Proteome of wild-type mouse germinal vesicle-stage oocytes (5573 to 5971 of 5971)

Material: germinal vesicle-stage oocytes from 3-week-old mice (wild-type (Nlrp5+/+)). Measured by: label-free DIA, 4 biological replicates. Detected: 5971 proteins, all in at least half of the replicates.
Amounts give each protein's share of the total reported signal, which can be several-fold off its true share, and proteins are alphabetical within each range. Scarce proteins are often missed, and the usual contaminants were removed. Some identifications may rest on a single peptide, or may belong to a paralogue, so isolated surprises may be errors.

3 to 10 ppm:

| gene | accession | name |
| --- | --- | --- |
| Aatf | Q9JKX4 | Protein AATF |
| Adar | Q99MU3 | Double-stranded RNA-specific adenosine deaminase |
| Adcy9 | P51830 | Adenylate cyclase type 9 |
| Adh1 | P00329 | Alcohol dehydrogenase 1 |
| Akap8l | Q9R0L7 | A-kinase anchor protein 8-like |
| Akap9 | Q70FJ1 | A-kinase anchor protein 9 |
| Alpg | P24823 | Alkaline phosphatase, germ cell type |
| Alx4 | O35137 | Homeobox protein aristaless-like 4 |
| Ankib1 | Q6ZPS6 | Ankyrin repeat and IBR domain-containing protein 1 |
| Ankrd28 | Q505D1 | Serine/threonine-protein phosphatase 6 regulatory ankyrin repeat subunit A |
| Ap3s2 | Q8BSZ2 | AP-3 complex subunit sigma-2 |
| Arhgef5 | E9Q7D5 | Rho guanine nucleotide exchange factor 5 |
| Arl15 | Q8BGR6 | ADP-ribosylation factor-like protein 15 |
| Asb8 | Q91ZT9 | Ankyrin repeat and SOCS box protein 8 |
| Atxn7l3b | Q3UD01 | Ataxin-7-like protein 3B |
| Bach1 | P97302 | Transcription regulator protein BACH1 |
| Begain | Q68EF6 | Brain-enriched guanylate kinase-associated protein |
| Brca2 | P97929 | Breast cancer type 2 susceptibility protein homolog |
| Brk1 | Q91VR8 | Protein BRICK1 |
| Brwd1 | Q921C3 | Bromodomain and WD repeat-containing protein 1 |
| Caskin1 | Q6P9K8 | Caskin-1 |
| Cavin1 | O54724 | Caveolae-associated protein 1 |
| Ccdc86 | Q9JJ89 | Coiled-coil domain-containing protein 86 |
| Cdk5rap1 | Q8BTW8 | Mitochondrial tRNA methylthiotransferase CDK5RAP1 |
| Cenatac | Q4VA36 | Centrosomal AT-AC splicing factor |
| Cetn1/Cetn2 | P41209 | Centrin-1 |
| Chd8 | Q09XV5 | Chromodomain-helicase-DNA-binding protein 8 |
| Chml | Q9QZD5 | Rab proteins geranylgeranyltransferase component A 2 |
| Clcn3 | P51791 | H(+)/Cl(-) exchange transporter 3 |
| Clp1 | Q99LI9 | Polyribonucleotide 5'-hydroxyl-kinase Clp1 |
| Col11a1 | Q61245 | Collagen alpha-1(XI) chain |
| Commd9 | Q8K2Q0 | COMM domain-containing protein 9 |
| Cpap | Q569L8 | Centrosomal P4.1-associated protein |
| Cpm | Q80V42 | Carboxypeptidase M |
| Crtc1 | Q68ED7 | CREB-regulated transcription coactivator 1 |
| Csnk1g3 | Q8C4X2 | Casein kinase I isoform gamma-3 |
| Cstf2t | Q8C7E9 | Cleavage stimulation factor subunit 2 tau variant |
| Cth | Q8VCN5 | Cystathionine gamma-lyase |
| Ctsa | P16675 | Lysosomal protective protein |
| Cwc15 | Q9JHS9 | Spliceosome-associated protein CWC15 homolog |
| Cwc22 | Q8C5N3 | Pre-mRNA-splicing factor CWC22 homolog |
| Cyth1 | Q9QX11 | Cytohesin-1 |
| Ddx59 | Q9DBN9 | Probable ATP-dependent RNA helicase DDX59 |
| Dgkz | Q80UP3 | Diacylglycerol kinase zeta |
| Dhdds | Q99KU1 | Dehydrodolichyl diphosphate synthase complex subunit Dhdds |
| Dhrs11 | Q3U0B3 | Dehydrogenase/reductase SDR family member 11 |
| Dip2a | Q8BWT5 | Disco-interacting protein 2 homolog A |
| Dnajc8 | Q6NZB0 | DnaJ homolog subfamily C member 8 |
| Dpf3 | P58269 | Zinc finger protein DPF3 |
| Dtnb | O70585 | Dystrobrevin beta |
| Dyrk1a | Q61214 | Dual specificity tyrosine-phosphorylation-regulated kinase 1A |
| Eapp | Q5BU09 | E2F-associated phosphoprotein |
| Ece1 | Q4PZA2 | Endothelin-converting enzyme 1 |
| Eed | Q921E6 | Polycomb protein EED |
| Elp4 | Q9ER73 | Elongator complex protein 4 |
| Emp2 | O88662 | Epithelial membrane protein 2 |
| Ern1 | Q9EQY0 | Serine/threonine-protein kinase/endoribonuclease IRE1 |
| Exog | Q8C163 | Nuclease EXOG, mitochondrial |
| Fndc3a | Q8BX90 | Fibronectin type-III domain-containing protein 3A |
| Frmpd1 | A2AKB4 | FERM and PDZ domain-containing protein 1 |
| Garnl3 | Q3V0G7 | GTPase-activating Rap/Ran-GAP domain-like protein 3 |
| Ggt1 | Q60928 | Glutathione hydrolase 1 proenzyme |
| Grpel2 | O88396 | GrpE protein homolog 2, mitochondrial |
| Gstt3 | Q99L20 | Glutathione S-transferase theta-3 |
| Habp4 | Q9JKS5 | Intracellular hyaluronan-binding protein 4 |
| Hdac10 | Q6P3E7 | Polyamine deacetylase HDAC10 |
| Hecw2 | Q6I6G8 | E3 ubiquitin-protein ligase HECW2 |
| Hexa | P29416 | Beta-hexosaminidase subunit alpha |
| Hook2 | Q7TMK6 | Protein Hook homolog 2 |
| Hsd3b6/Hsd3b2/Hsd3b3 | O35469 | 3 beta-hydroxysteroid dehydrogenase/Delta 5-->4-isomerase type 6 |
| Hus1 | Q8BQY8 | Checkpoint protein HUS1 |
| Ift140 | E9PY46 | Intraflagellar transport protein 140 homolog |
| Ift88 | Q61371 | Intraflagellar transport protein 88 homolog |
| Il17ra | Q60943 | Interleukin-17 receptor A |
| Il17rd | Q8JZL1 | Interleukin-17 receptor D |
| Insr | P15208 | Insulin receptor |
| Ints14 | Q8R3P6 | Integrator complex subunit 14 |
| Ints6 | Q6PCM2 | Integrator complex subunit 6 |
| Itga1 | Q3V3R4 | Integrin alpha-1 |
| Iws1 | Q8C1D8 | Protein IWS1 homolog |
| Kctd12 | Q6WVG3 | BTB/POZ domain-containing protein KCTD12 |
| Kgd4 | Q9CQX8 | Alpha-ketoglutarate dehydrogenase component 4 |
| Kif5c | P28738 | Kinesin heavy chain isoform 5C |
| Klhl36 | Q8R124 | Kelch-like protein 36 |
| Kras | P32883 | GTPase KRas |
| Lamb2 | Q61292 | Laminin subunit beta-2 |
| Lhb | O09108 | Lutropin subunit beta |
| Lpcat2 | Q8BYI6 | Lysophosphatidylcholine acyltransferase 2 |
| Lrch3 | Q8BVU0 | DISP complex protein LRCH3 |
| Lrp10 | Q7TQH7 | Low-density lipoprotein receptor-related protein 10 |
| Ly6g6c | Q9Z1Q4 | Lymphocyte antigen 6 complex locus protein G6c |
| Ly75 | Q60767 | Lymphocyte antigen 75 |
| Man2a2 | Q8BRK9 | Alpha-mannosidase 2x |
| Mcfd2 | Q8K5B2 | Multiple coagulation factor deficiency protein 2 homolog |
| Med16 | Q6PGF3 | Mediator of RNA polymerase II transcription subunit 16 |
| Med20 | Q9R0X0 | Mediator of RNA polymerase II transcription subunit 20 |
| Med27 | Q9DB40 | Mediator of RNA polymerase II transcription subunit 27 |
| Melk | Q61846 | Maternal embryonic leucine zipper kinase |
| Mettl3 | Q8C3P7 | N(6)-adenosine-methyltransferase catalytic subunit METTL3 |
| Mfrp | Q8K480 | Membrane frizzled-related protein |
| Mki67 | E9PVX6 | Proliferation marker protein Ki-67 |
| Mrc2 | Q64449 | C-type mannose receptor 2 |
| Mrm3 | Q5ND52 | rRNA methyltransferase 3, mitochondrial |
| Mrpl16 | Q99N93 | Large ribosomal subunit protein uL16m |
| Ms4a10 | Q99N03 | Membrane-spanning 4-domains subfamily A member 10 |
| Mterf4 | Q8BVN4 | Transcription termination factor 4, mitochondrial |
| Mtmr1 | Q9Z2C4 | Phosphatidylinositol-3-phosphate phosphatase MTMR1 |
| Mtrf1l | Q8BJU9 | Peptide chain release factor 1-like, mitochondrial |
| Myo1f | P70248 | Unconventional myosin-If |
| Ncald | Q91X97 | Neurocalcin-delta |
| Ncdn | Q9Z0E0 | Neurochondrin |
| Ndufaf6 | A2AIL4 | NADH dehydrogenase (ubiquinone) complex I, assembly factor 6 |
| Ndufv3 | Q8BK30 | NADH dehydrogenase [ubiquinone] flavoprotein 3, mitochondrial |
| Nek8 | Q91ZR4 | Serine/threonine-protein kinase Nek8 |
| Nemp1 | Q6ZQE4 | Nuclear envelope integral membrane protein 1 |
| Neo1 | P97798 | Neogenin |
| Noa1 | Q9JJG9 | Nitric oxide-associated protein 1 |
| Nrap | Q80XB4 | Nebulin-related-anchoring protein |
| Nsd1 | O88491 | Histone-lysine N-methyltransferase, H3 lysine-36 specific |
| Ogfod2 | Q9CQ04 | 2-oxoglutarate and iron-dependent oxygenase domain-containing protein 2 |
| Osgepl1 | Q6PEB4 | tRNA N6-adenosine threonylcarbamoyltransferase, mitochondrial |
| Otud3 | B1AZ99 | OTU domain-containing protein 3 |
| Otud5 | Q3U2S4 | OTU domain-containing protein 5 |
| Otud7b | B2RUR8 | OTU domain-containing protein 7B |
| Ovca2 | Q9D7E3 | Esterase OVCA2 |
| P01643 | P01643 | Ig kappa chain V-V region MOPC 173 |
| Pcyt1b | Q811Q9 | Choline-phosphate cytidylyltransferase B |
| Pde1c | Q64338 | Dual specificity calcium/calmodulin-dependent 3',5'-cyclic nucleotide phosphodiesterase 1C |
| Pgghg | Q8BP56 | Protein-glucosylgalactosylhydroxylysine glucosidase |
| Piga | Q64323 | Phosphatidylinositol N-acetylglucosaminyltransferase subunit A |
| Pigl | Q5SX19 | N-acetylglucosaminyl-phosphatidylinositol de-N-acetylase |
| Plekha1 | Q8BUL6 | Pleckstrin homology domain-containing family A member 1 |
| Plekhb1 | Q9QYE9 | Pleckstrin homology domain-containing family B member 1 |
| Polr3f | Q921X6 | DNA-directed RNA polymerase III subunit RPC6 |
| Ppt2 | O35448 | Lysosomal thioesterase PPT2 |
| Prickle3 | Q80VL3 | Prickle planar cell polarity protein 3 |
| Prr14 | Q7TPN9 | Proline-rich protein 14 |
| Psme2 | P97372 | Proteasome activator complex subunit 2 |
| Psph | Q99LS3 | Phosphoserine phosphatase |
| Ptcd1 | Q8C2E4 | Pentatricopeptide repeat-containing protein 1, mitochondrial |
| Ptgs1 | P22437 | Prostaglandin G/H synthase 1 |
| Pum3 | Q8BKS9 | Pumilio homolog 3 |
| Pus3 | Q9JI38 | tRNA pseudouridine(38/39) synthase |
| Q3U6N9 | Q3U6N9 | UPF0488 protein C8orf33 homolog |
| Q8VE95 | Q8VE95 | UPF0598 protein C8orf82 homolog |
| Q91WD4 | Q91WD4 | UPF0415 protein C7orf25 homolog |
| Rab11fip4 | Q8BQP8 | Rab11 family-interacting protein 4 |
| Rad51b | O35719 | DNA repair protein RAD51 homolog 2 |
| Rbmx2 | Q8R0F5 | RNA-binding motif protein, X-linked 2 |
| Rftn1 | Q6A0D4 | Raftlin |
| Rnf8 | Q8VC56 | E3 ubiquitin-protein ligase RNF8 |
| Rpl7l1 | Q9D8M4 | Large ribosomal subunit protein uL30-like 1 |
| S100a14 | Q9D2Q8 | Protein S100-A14 |
| S100a16 | Q9D708 | Protein S100-A16 |
| Sardh | Q99LB7 | Sarcosine dehydrogenase, mitochondrial |
| Sertad2 | Q9JJG5 | SERTA domain-containing protein 2 |
| Sharpin | Q91WA6 | Sharpin |
| Shisa6 | Q3UH99 | Protein shisa-6 |
| Ska1 | Q9CPV1 | SKA complex subunit 1 |
| Slc16a13 | Q8CE94 | Monocarboxylate transporter 13 |
| Slc26a7 | Q8R2Z3 | Anion exchange transporter |
| Slx9 | P58468 | Ribosome biogenesis protein SLX9 homolog |
| Smad3 | Q8BUN5 | Mothers against decapentaplegic homolog 3 |
| Smpd2 | O70572 | Sphingomyelin phosphodiesterase 2 |
| Smurf2 | A2A5Z6 | E3 ubiquitin-protein ligase SMURF2 |
| Sp110 | Q8BVK9 | Sp110 nuclear body protein |
| Spag7 | Q7TNE3 | Sperm-associated antigen 7 |
| St3gal6 | Q8VIB3 | Type 2 lactosamine alpha-2,3-sialyltransferase |
| Stat2 | Q9WVL2 | Signal transducer and activator of transcription 2 |
| Stat5a/Stat5b | P42230 | Signal transducer and activator of transcription 5A |
| Stim1 | P70302 | Stromal interaction molecule 1 |
| Stk10 | O55098 | Serine/threonine-protein kinase 10 |
| Sun2 | Q8BJS4 | SUN domain-containing protein 2 |
| Suz12 | Q80U70 | Polycomb protein Suz12 |
| Syngr1 | O55100 | Synaptogyrin-1 |
| Taf3 | Q5HZG4 | Transcription initiation factor TFIID subunit 3 |
| Tbc1d12 | Q6A039 | TBC1 domain family member 12 |
| Thada | A8C756 | tRNA (32-2'-O)-methyltransferase regulator THADA |
| Timm17a | Q9Z0V8 | Mitochondrial import inner membrane translocase subunit Tim17-A |
| Tlk2 | O55047 | Serine/threonine-protein kinase tousled-like 2 |
| Tmem131 | O70472 | Transmembrane protein 131 |
| Tmem161b | Q8C2L6 | Transmembrane protein 161B |
| Tmem231 | Q3U284 | Transmembrane protein 231 |
| Tmem248 | Q3TBN1 | Transmembrane protein 248 |
| Tmem39b | Q810L4 | Transmembrane protein 39B |
| Tmem50b | Q9D1X9 | Transmembrane protein 50B |
| Tor1aip2 | Q8BYU6 | Torsin-1A-interacting protein 2 |
| Traip | Q8VIG6 | E3 ubiquitin-protein ligase TRAIP |
| Tut1 | Q8R3F9 | Speckle targeted PIP5K1A-regulated poly(A) polymerase |
| Tut7 | Q5BLK4 | Terminal uridylyltransferase 7 |
| Usp40 | Q8BWR4 | Ubiquitin carboxyl-terminal hydrolase 40 |
| Utp6 | Q8VCY6 | U3 small nucleolar RNA-associated protein 6 homolog |
| Wdr59 | Q8C0M0 | GATOR2 complex protein WDR59 |
| Wrap53 | Q8VC51 | Telomerase Cajal body protein 1 |
| Wtip | Q7TQJ8 | Wilms tumor protein 1-interacting protein |
| Zc3h12a | Q5D1E7 | Endoribonuclease ZC3H12A |
| Zdhhc18 | Q5Y5T2 | Palmitoyltransferase ZDHHC18 |
| Zgpat | Q8VDM1 | Zinc finger CCCH-type with G patch domain-containing protein |
| Znf277 | E9Q6D6 | Zinc finger protein 277 |
| Zswim3 | Q8CFL8 | Zinc finger SWIM domain-containing protein 3 |

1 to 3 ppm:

| symbol | accession | description |
| --- | --- | --- |
| Acp4 | D3YTS9 | Testicular acid phosphatase |
| Acyp2 | P56375 | Acylphosphatase-2 |
| Adam9 | Q61072 | Disintegrin and metalloproteinase domain-containing protein 9 |
| Adck5 | Q80V03 | Uncharacterized aarF domain-containing protein kinase 5 |
| Adnp | Q9Z103 | Activity-dependent neuroprotector homeobox protein |
| Aga | Q64191 | N(4)-(beta-N-acetylglucosaminyl)-L-asparaginase |
| Ago1 | Q8CJG1 | Protein argonaute-1 |
| Ahr | P30561 | Aryl hydrocarbon receptor |
| Ak1 | Q9R0Y5 | Adenylate kinase isoenzyme 1 |
| Ankrd52 | Q8BTI7 | Serine/threonine-protein phosphatase 6 regulatory ankyrin repeat subunit C |
| Anxa8 | O35640 | Annexin A8 |
| Ap4s1 | Q9WVL1 | AP-4 complex subunit sigma-1 |
| Ap5z1 | Q3U829 | AP-5 complex subunit zeta-1 |
| Aqp1 | Q02013 | Aquaporin-1 |
| Arhgap44 | Q5SSM3 | Rho GTPase-activating protein 44 |
| Arnt | P53762 | Aryl hydrocarbon receptor nuclear translocator |
| Arv1 | Q9D0U9 | Protein ARV1 |
| Atp2b2 | Q9R0K7 | Plasma membrane calcium-transporting ATPase 2 |
| Atp9b | P98195 | Probable phospholipid-transporting ATPase IIB |
| B3galt6 | Q91Z92 | Beta-1,3-galactosyltransferase 6 |
| Bap1 | Q99PU7 | Ubiquitin carboxyl-terminal hydrolase BAP1 |
| Bfar | Q8R079 | Bifunctional apoptosis regulator |
| Cachd1 | Q6PDJ1 | VWFA and cache domain-containing protein 1 |
| Cacnb3 | P54285 | Voltage-dependent L-type calcium channel subunit beta-3 |
| Cadm1 | Q8R5M8 | Cell adhesion molecule 1 |
| Cant1 | Q8VCF1 | Soluble calcium-activated nucleotidase 1 |
| Cbfb | Q08024 | Core-binding factor subunit beta |
| Cbs | Q91WT9 | Cystathionine beta-synthase |
| Cdc27 | A2A6Q5 | Cell division cycle protein 27 homolog |
| Cdc42ep4 | Q9JM96 | Cdc42 effector protein 4 |
| Cdh17 | Q9R100 | Cadherin-17 |
| Cdk16 | Q04735 | Cyclin-dependent kinase 16 |
| Cdk19/Cdk8 | Q8BWD8 | Cyclin-dependent kinase 19 |
| Cebpzos | Q8BTE5 | Protein CEBPZOS |
| Cenps | Q9D084 | Centromere protein S |
| Cep68 | Q8C0D9 | Centrosomal protein of 68 kDa |
| Ces2c | Q91WG0 | Acylcarnitine hydrolase |
| Cfap298 | Q8BL95 | Cilia- and flagella-associated protein 298 |
| Clca3a1 | Q9QX15 | Calcium-activated chloride channel regulator 3A-1 |
| Cnot8 | Q9D8X5 | CCR4-NOT transcription complex subunit 8 |
| Cntrl | A2AL36 | Centriolin |
| Coa6 | Q8BGD8 | Cytochrome c oxidase assembly factor 6 homolog |
| Crmp1 | P97427 | Dihydropyrimidinase-related protein 1 |
| Ddx47 | Q9CWX9 | Probable ATP-dependent RNA helicase DDX47 |
| Dnajb2 | Q9QYI5 | DnaJ homolog subfamily B member 2 |
| Dpt | Q9QZZ6 | Dermatopontin |
| Dpy19l3 | Q71B07 | Protein C-mannosyl-transferase DPY19L3 |
| Dr1 | Q91WV0 | Protein Dr1 |
| Dsg2 | O55111 | Desmoglein-2 |
| Dusp14 | Q9JLY7 | Dual specificity protein phosphatase 14 |
| Dync2i1 | Q8C761 | Cytoplasmic dynein 2 intermediate chain 1 |
| Ell | O08856 | RNA polymerase II elongation factor ELL |
| Ell3 | Q80VR2 | RNA polymerase II elongation factor ELL3 |
| Ercc4 | Q9QZD4 | DNA repair endonuclease XPF |
| Fads2 | Q9Z0R9 | Acyl-CoA 6-desaturase |
| Fam193b | Q3U2K0 | Protein FAM193B |
| Fam50a | Q9WV03 | Protein FAM50A |
| Fbh1 | Q8K2I9 | F-box DNA helicase 1 |
| Fnbp1 | Q80TY0 | Formin-binding protein 1 |
| Gemin7 | Q9CWY4 | Gem-associated protein 7 |
| Glipr2 | Q9CYL5 | Golgi-associated plant pathogenesis-related protein 1 |
| Gnao1 | P18872 | Guanine nucleotide-binding protein G(o) subunit alpha |
| Gnat2 | P50149 | Guanine nucleotide-binding protein G(t) subunit alpha-2 |
| Gpn3 | Q9D3W4 | GPN-loop GTPase 3 |
| Gsdmd | Q9D8T2 | Gasdermin-D |
| Hexim2 | Q3TVI4 | Protein HEXIM2 |
| Hmga1 | P17095 | High mobility group protein HMG-I/HMG-Y |
| Hypk | Q9CR41 | Huntingtin-interacting protein K |
| Ibtk | Q6ZPR6 | Inhibitor of Bruton tyrosine kinase |
| Ilrun | Q3TT38 | Protein ILRUN |
| Inhca | Q9DBD0 | Inhibitor of carbonic anhydrase |
| Ippk | Q6P1C1 | Inositol-pentakisphosphate 2-kinase |
| Irak1 | Q62406 | Interleukin-1 receptor-associated kinase 1 |
| Ireb2 | Q811J3 | Iron-responsive element-binding protein 2 |
| Itga5 | P11688 | Integrin alpha-5 |
| Kct2 | Q8K201 | Keratinocyte-associated transmembrane protein 2 |
| Kif1c | O35071 | Kinesin-like protein KIF1C |
| Klhl2 | Q8JZP3 | Kelch-like protein 2 |
| Klhl20 | Q8VCK5 | Kelch-like protein 20 |
| Klhl21 | Q3U410 | Kelch-like protein 21 |
| Klhl26 | Q8BGY4 | Kelch-like protein 26 |
| Letmd1 | Q924L1 | LETM1 domain-containing protein 1 |
| Lgals9 | O08573 | Galectin-9 |
| Lgr4 | A2ARI4 | Leucine-rich repeat-containing G-protein coupled receptor 4 |
| Lpgat1 | Q91YX5 | Acyl-CoA:lysophosphatidylglycerol acyltransferase 1 |
| Lpin1 | Q91ZP3 | Phosphatidate phosphatase LPIN1 |
| Lrrn4 | P59383 | Leucine-rich repeat neuronal protein 4 |
| Lrsam1 | Q80ZI6 | E3 ubiquitin-protein ligase LRSAM1 |
| Macroh2a2 | Q8CCK0 | Core histone macro-H2A.2 |
| Mael | Q8BVN9 | Protein maelstrom homolog |
| Magi3 | Q9EQJ9 | Membrane-associated guanylate kinase, WW and PDZ domain-containing protein 3 |
| Med18 | Q9CZ82 | Mediator of RNA polymerase II transcription subunit 18 |
| Mgat2 | Q921V5 | Alpha-1,6-mannosyl-glycoprotein 2-beta-N-acetylglucosaminyltransferase |
| Mief1 | Q8BGV8 | Mitochondrial dynamics protein MID51 |
| Mier2 | Q3U3N0 | Mesoderm induction early response protein 2 |
| Mindy2 | Q6PDI6 | Ubiquitin carboxyl-terminal hydrolase MINDY-2 |
| Mrnip | Q9D1F5 | MRN complex-interacting protein |
| Mtnap1 | Q6PIX9 | Mitochondrial nucleoid-associated protein 1 |
| Mtres1 | Q9CQF4 | Mitochondrial transcription rescue factor 1 |
| Nacad | Q5SWP3 | NAC-alpha domain-containing protein 1 |
| Naf1 | Q3UMQ8 | H/ACA ribonucleoprotein complex non-core subunit NAF1 |
| Nbeal2 | Q6ZQA0 | Neurobeachin-like protein 2 |
| Nedd9 | O35177 | Enhancer of filamentation 1 |
| Neil3 | Q8K203 | Endonuclease 8-like 3 |
| Nfatc2ip | O09130 | NFATC2-interacting protein |
| Nhej1 | Q3KNJ2 | Non-homologous end-joining factor 1 |
| Nkrf | Q8BY02 | NF-kappa-B-repressing factor |
| Ntaq1 | Q80WB5 | Protein N-terminal glutamine amidohydrolase |
| Orai1 | Q8BWG9 | Calcium release-activated calcium channel protein 1 |
| Ormdl3/Ormdl2 | Q9CPZ6 | ORM1-like protein 3 |
| Parp2 | O88554 | Poly [ADP-ribose] polymerase 2 |
| Pef1 | Q8BFY6 | Peflin |
| Pex11a | Q9Z211 | Peroxisomal membrane protein 11A |
| Pinlyp | Q9CQD7 | phospholipase A2 inhibitor and Ly6/PLAUR domain-containing protein |
| Plk4 | Q64702 | Serine/threonine-protein kinase PLK4 |
| Poglut2 | Q9JHP7 | Protein O-glucosyltransferase 2 |
| Polr2d | Q9D7M8 | DNA-directed RNA polymerase II subunit RPB4 |
| Ppp1r12b | Q8BG95 | Protein phosphatase 1 regulatory subunit 12B |
| Prkca | P20444 | Protein kinase C alpha type |
| Prkra | Q9WTX2 | Interferon-inducible double-stranded RNA-dependent protein kinase activator A |
| Psmb8 | P28063 | Proteasome subunit beta type-8 |
| Ptma | P26350 | Prothymosin alpha |
| Pxmp4 | Q9JJW0 | Peroxisomal membrane protein 4 |
| Rab11fip2 | G3XA57 | Rab11 family-interacting protein 2 |
| Rab29 | Q91YQ1 | Ras-related protein Rab-7L1 |
| Rab39a | Q8BHD0 | Ras-related protein Rab-39A |
| Rad23a | P54726 | UV excision repair protein RAD23 homolog A |
| Rad54b | Q6PFE3 | DNA repair and recombination protein RAD54B |
| Rbm5 | Q91YE7 | RNA-binding protein 5 |
| Rnf146 | Q9CZW6 | E3 ubiquitin-protein ligase RNF146 |
| Rnf149 | Q3U2C5 | E3 ubiquitin-protein ligase RNF149 |
| Rnf187 | Q8BFX1 | E3 ubiquitin-protein ligase RNF187 |
| Rnf26 | Q8BUH7 | E3 ubiquitin-protein ligase RNF26 |
| RO60 | O08848 | RNA-binding protein Ro60 |
| Rpf2 | Q9JJ80 | Ribosome production factor 2 homolog |
| Rps29 | P62274 | Small ribosomal subunit protein uS14 |
| Rybp | Q8CCI5 | RING1 and YY1-binding protein |
| Scarb2 | O35114 | Lysosome membrane protein 2 |
| Scn3a/Scn2a/Scn9a | A2ASI5 | Sodium channel protein type 3 subunit alpha |
| Sdad1 | Q80UZ2 | Protein SDA1 homolog |
| Sec24a | Q3U2P1 | Protein transport protein Sec24A |
| Sh2b1 | Q91ZM2 | SH2B adapter protein 1 |
| Siah1a | P61092 | E3 ubiquitin-protein ligase SIAH1A |
| Simc1 | E9Q6E9 | SUMO-interacting motif-containing protein 1 |
| Slc25a32 | Q8BMG8 | Solute carrier family 25 member 32 |
| Slc36a1 | Q8K4D3 | Proton-coupled amino acid transporter 1 |
| Smim8 | Q9CQQ0 | Small integral membrane protein 8 |
| St3gal5 | O88829 | Lactosylceramide alpha-2,3-sialyltransferase |
| Stg | Q8BM15 | Uncharacterized protein C6orf15 homolog |
| Stimate | Q3UF25 | Store-operated calcium entry regulator STIMATE |
| Svip | Q3UZP4 | Small VCP/p97-interacting protein |
| Tab3 | Q571K4 | TGF-beta-activated kinase 1 and MAP3K7-binding protein 3 |
| Taf4b | G5E8Z2 | Transcription initiation factor TFIID subunit 4B |
| Tepsin | Q3U3N6 | AP-4 complex accessory subunit Tepsin |
| Tgfb1i1 | Q62219 | Transforming growth factor beta-1-induced transcript 1 protein |
| Tgfbrap1 | Q3UR70 | Transforming growth factor-beta receptor-associated protein 1 |
| Thy1 | P01831 | Thy-1 membrane glycoprotein |
| Tmbim6 | Q9D2C7 | Bax inhibitor 1 |
| Tmem74 | Q8BQU7 | Transmembrane protein 74 |
| Tp53bp2 | Q8CG79 | Apoptosis-stimulating of p53 protein 2 |
| Tram2 | Q924Z5 | Translocating chain-associated membrane protein 2 |
| Ttl | P38585 | Tubulin--tyrosine ligase |
| Tuft1 | O08970 | Tuftelin |
| Uap1 | Q91YN5 | UDP-N-acetylhexosamine pyrophosphorylase |
| Ubxn8 | Q9QZ49 | UBX domain-containing protein 8 |
| Usp12 | Q9D9M2 | Ubiquitin carboxyl-terminal hydrolase 12 |
| Usp37 | Q8C0R0 | Ubiquitin carboxyl-terminal hydrolase 37 |
| Usp54 | Q8BL06 | Ubiquitin carboxyl-terminal hydrolase 54 |
| Yod1 | Q8CB27 | Ubiquitin thioesterase OTU1 |
| Zfp2 | P08043 | Zinc finger protein ZFP2 |
| Znf428 | Q8C1M2 | Zinc finger protein 428 |

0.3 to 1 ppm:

| gene | accession | description |
| --- | --- | --- |
| Adh7 | Q64437 | All-trans-retinol dehydrogenase [NAD(+)] ADH7 |
| Arhgap18 | Q8K0Q5 | Rho GTPase-activating protein 18 |
| Ccdc69 | Q3TCJ8 | Coiled-coil domain-containing protein 69 |
| Chtop | Q9CY57 | Chromatin target of PRMT1 protein |
| Dctd | Q8K2D6 | Deoxycytidylate deaminase |
| Dcun1d3 | Q8K0V2 | DCN1-like protein 3 |
| ENSEMBL:ENSBTAP00000024466 | ENSEMBL:ENSBTAP00000024466 |  |
| Fbxo6 | Q9QZN4 | F-box only protein 6 |
| Fyttd1 | Q91Z49 | UAP56-interacting factor |
| Klhl17 | Q6TDP3 | Kelch-like protein 17 |
| Lratd1 | Q9D650 | Protein LRATD1 |
| Mad2l2 | Q9D752 | Mitotic spindle assembly checkpoint protein MAD2B |
| Nfia | Q02780 | Nuclear factor 1 A-type |
| Pgcka1 | Q99K99 | PDCD10 and GCKIII kinases-associated protein 1 |
| Plekho2 | Q8K124 | Pleckstrin homology domain-containing family O member 2 |
| Rnf6 | Q9DBU5 | E3 ubiquitin-protein ligase RNF6 |
| Sapcd2 | Q9D818 | Suppressor APC domain-containing protein 2 |
| Slain1 | Q68FF7 | SLAIN motif-containing protein 1 |
| Smco2 | Q9DA21 | Single-pass membrane and coiled-coil domain-containing protein 2 |
| Spint2 | Q9WU03 | Kunitz-type protease inhibitor 2 |
| Stag2 | O35638 | Cohesin subunit SA-2 |
| Taf10 | Q8K0H5 | Transcription initiation factor TFIID subunit 10 |
| Tes | P47226 | Testin |
| Trim29 | Q8R2Q0 | Tripartite motif-containing protein 29 |
| Tut4 | B2RX14 | Terminal uridylyltransferase 4 |
| Wdr54 | Q9R0D8 | WD repeat-containing protein 54 |
| Wwc1 | Q5SXA9 | Protein KIBRA |

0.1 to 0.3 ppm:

| gene | accession | protein name |
| --- | --- | --- |
| Mcee | Q9D1I5 | Methylmalonyl-CoA epimerase, mitochondrial |